Title: Neurospora crassa NCU05512, Copper resistance protein Crd2

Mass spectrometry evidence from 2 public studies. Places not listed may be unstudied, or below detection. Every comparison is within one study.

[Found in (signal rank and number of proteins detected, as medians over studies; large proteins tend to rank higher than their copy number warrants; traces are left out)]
- conidia  no. 1400 of 3600 (1 study)
- cultured cells  no. 1400 of 2800 (1 study)
- mycelium  no. 2000 of 3600 (1 study)